# Gpr158 (Metabotropic glycine receptor) in Mus musculus [Q8C419]

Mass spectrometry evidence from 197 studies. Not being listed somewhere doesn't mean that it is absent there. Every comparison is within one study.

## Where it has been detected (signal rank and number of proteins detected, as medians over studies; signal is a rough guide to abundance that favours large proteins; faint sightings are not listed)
cerebrospinal fluid | #350 of 1900 (3 studies, 310 to 400)
prefrontal cortex | #660 of 5600 (4 studies, 570 to 760)
cerebral cortex | #620 of 4500 (15 studies, middle half 410 to 910)
thalamus | #700 of 5200 (2 studies, 480 to 920)
striatum | #700 of 5100 (9 studies, middle half 550 to 1400)
MIN6 cells | #960 of 8300 (1 study)
brain | #840 of 4400 (42 studies, middle half 650 to 1200)
hypothalamus | #1100 of 6200 (6 studies, 330 to 1500)
dentate gyrus | #860 of 3800 (2 studies, 740 to 980)
hippocampus | #950 of 4300 (42 studies, middle half 790 to 1200)
cerebellum | #980 of 4500 (10 studies, middle half 820 to 1300)
corpus callosum | #1100 of 5100 (2 studies, 930 to 1200)
cortical GFP-negative cells | #1100 of 4700 (1 study)
cortex | #920 of 3400 (4 studies, 690 to 1600)
mixed forebrain culture | #940 of 3300 (1 study)
frontal cortex | #1200 of 5400 (2 studies, 990 to 1400)
medial prefrontal cortex | #820 of 2400 (1 study)
caudate putamen | #660 of 1500 (1 study)
nucleus accumbens | #770 of 1900 (3 studies, 700 to 1500)
motor cortex | #850 of 2100 (1 study)
olfactory bulb | #1200 of 3600 (3 studies, 940 to 1900)
ventral tegmental area | #1100 of 3200 (1 study)
Purkinje cells | #1100 of 2600 (1 study)
hippocampal CA pyramidal cell layer | #1300 of 3800 (1 study)
medial forebrain bundle | #900 of 1500 (1 study)
dentate gyrus granule cell layer | #1600 of 3700 (1 study)
cortical neurons | #2000 of 5900 (2 studies, 1700 to 2300)
hippocampal graft (Homo sapiens with Mus musculus) | #2300 of 7600 (1 study)
ventral mesencephalon | #1000 of 1500 (1 study)
cultured hippocampal neurons | #1800 of 4400 (1 study)
spinal cord | #2200 of 5300 (2 studies, 1800 to 2500)
forebrain | #2000 of 4700 (2 studies, 780 to 3300)
urine | #1400 of 2000 (1 study)
midbrain | #2400 of 5100 (1 study)
hippocampal neurons | #2900 of 7300 (2 studies, 2800 to 3100)
primary neurons | #3300 of 9200 (1 study)
pancreatic islets | #3600 of 7200 (4 studies, 3200 to 4600)
circle of Willis | #2800 of 4000 (1 study)
retina | #3600 of 6700 (4 studies, 2100 to 4100)
neural retina | #3800 of 6200 (2 studies, 3300 to 4200)

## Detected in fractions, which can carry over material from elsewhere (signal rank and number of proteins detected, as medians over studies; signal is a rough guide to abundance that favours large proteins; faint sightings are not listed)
forebrain, integral membranes | #85 of 1900 (1 study)
brain, membranes | #120 of 3900 (3 studies, 100 to 580)
cerebral cortex, synaptoneurosomes | #330 of 5500 (2 studies, 320 to 340)
cerebral cortex, synaptic fraction | #220 of 1700 (1 study)
brain, synaptic vesicles | #360 of 3100 (1 study)
brain, extracellular vesicles | #300 of 2100 (1 study)
brain, synaptoneurosomes | #470 of 4300 (1 study)
hippocampus, synaptosomes | #530 of 4800 (5 studies, 390 to 1500)
prefrontal cortex, synaptic membranes | #430 of 3100 (1 study)
hippocampus, synaptic membranes | #450 of 2900 (1 study)
cerebellum, synaptic membranes | #460 of 3000 (1 study)
striatum, synaptosomes | #600 of 4300 (2 studies, 160 to 1000)
synaptosomes | #530 of 3000 (1 study)
brain, synaptosomes | #420 of 1800 (1 study)
cerebral cortex, synaptosomes | #800 of 6400 (2 studies, 360 to 1200)
hippocampus, autophagic vesicles | #440 of 1800 (1 study)
hippocampus, FACS-sorted mossy fiber synaptosomes | #510 of 2400 (1 study)
frontal cortex, synaptosomes | #560 of 2800 (1 study)
striatum, synaptic membranes | #570 of 2700 (2 studies, 540 to 600)
striatum synaptosomes, synaptosomes | #580 of 2500 (1 study)
inferior colliculus, synaptosome-enriched P2 fraction | #790 of 4700 (1 study)
hippocampus, P2 membrane fraction | #620 of 2900 (1 study)
brain, mitochondria | #700 of 2700 (2 studies, 610 to 780)

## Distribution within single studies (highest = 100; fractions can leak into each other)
brain 100, liver 16, kidney 15
brain 100, liver 19, kidney 17
brain 100
dorsal spinal cord 100, dorsal root ganglion 10

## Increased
brain of C57BL/6J mice; 4 weeks vs 1 week of age: 5.3-fold (n=9)
sciatic nerve of 12-week-old male mice; spared nerve injury vs sham surgery, 7 days after: quantified only in male 12w SNI d7 (n=6)

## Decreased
cultured dorsal root ganglion explants of adult wild-type mice; oxaliplatin (50 uM, 48 h) vs vehicle: 2.6-fold (n=4)
cultured dorsal root ganglion explants of adult wild-type mice; oxaliplatin (25 uM, 48 h) vs vehicle: 1.8-fold (n=4)
pancreatic islets of female mice; beta-cell Vps41 knockout vs floxed control: 3.1-fold (n=3)
YFP-high sorted Purkinje neurons of mice; Mfn2 knockout vs control, at 8 weeks: 2.9-fold (n=3)

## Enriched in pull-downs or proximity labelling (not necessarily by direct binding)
streptavidin pull-downs of biotinylated proteins from isolated cortical blood vessels of adult mice with astrocyte-specific AAV expression; astrocyte TurboID endfoot pull-down vs tdTomato control pull-down, both PBS-injected: 4-fold (n=3)
biotin-poly-dG (15-mer) pull-downs from brain lysate of 16-week-old C57BL/6J mice vs biotin-poly-dA (15-mer) pull-downs from brain lysate of 16-week-old C57BL/6J mice; poly-dG pull-down vs poly-dA pull-down: 6.6-fold (n=2)
streptavidin pull-downs from brainstem of adult mice; TH-Cre;Rosa26-TurboID biotinylated-protein pull-down vs wild-type without TurboID: 2.5-fold (n=3)
BioID streptavidin pull-downs from cultured mouse cortical neurons; NRXN1 BioID pull-down vs luciferase BioID control: 2.3-fold (n=3)
streptavidin pull-downs from medial forebrain bundle of adult mice with APEX2 expressed in dopaminergic neurons; APEX2 labeling vs APEX2-negative control: 2.8-fold (n=4)
immunoprecipitates from mouse olfactory bulb extract; anti-α1 IP vs anti-Gria2/3 control IP: 2.4-fold (n=4)
streptavidin pull-downs from somatosensory cortex of Tlx3-Cre mice (layer 5 IT neurons); PSD-targeted TurboID vs no TurboID: 2.1-fold (n=2)
streptavidin pull-downs from striatum of adult mice with APEX2 expressed in dopaminergic neurons; APEX2 labeling vs APEX2-negative control: 11-fold (n=4)
streptavidin pull-downs of APEX2-biotinylated proteins from the striatum of adult mice with Anxa1-Cre-targeted dopamine axons; Anxa1-Cre APEX2 pull-down vs Cre-negative control, Lrrk2 G2019S vehicle: 6.8-fold (n=3)

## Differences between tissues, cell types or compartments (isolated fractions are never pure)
Mus musculus; isolated brain endothelial cells vs full brain tissue: 56-fold lower (n=4)
Mus musculus; cerebellum vs frontal cortex: 1.8-fold lower (n=8)
Mus musculus; dorsal spinal cord vs dorsal root ganglia: 9.7-fold higher (n=6)
Mus musculus; kidney vs brain: 6.6-fold lower (n=2)
Mus musculus; kidney vs brain: 6-fold lower (n=2)
Mus musculus; liver vs brain: 6.1-fold lower (n=2)
Mus musculus; liver vs brain: 5.2-fold lower (n=2)

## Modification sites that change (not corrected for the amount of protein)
S1042 phosphorylation (Q8C419): hippocampus of 4-week-old mice; TrkC D240A;D242A knock-in vs wild type: 1.7-fold higher (n=4)
S1059 phosphorylation (Q8C419): cortex of 4-6 week-old mice; TrkC D240A;D242A knock-in vs wild type: 1.3-fold lower (n=4)
S694 phosphorylation (Q8C419): cortex of 4-6 week-old mice; TrkC D240A;D242A knock-in vs wild type: 1.4-fold lower (n=4)
S705+S708 phosphorylation (Q8C419): cortex of 4-6 week-old mice; TrkC D240A;D242A knock-in vs wild type: 1.5-fold lower (n=4)
S819 phosphorylation (Q8C419): cortex of 4-6 week-old mice; TrkC D240A;D242A knock-in vs wild type: 1.5-fold lower (n=4)
S897 phosphorylation (Q8C419): cortex of 4-6 week-old mice; TrkC D240A;D242A knock-in vs wild type: 1.5-fold higher (n=4)
S902+S904 phosphorylation (Q8C419): cortex of 4-6 week-old mice; TrkC D240A;D242A knock-in vs wild type: 1.4-fold higher (n=4)
T939 phosphorylation (Q8C419): cortex of 4-6 week-old mice; TrkC D240A;D242A knock-in vs wild type: 1.4-fold higher (n=4)
T939 phosphorylation (Q8C419): isolated pancreatic islets of mice; norepinephrine (30 min) vs untreated: 1.4-fold higher (n=3)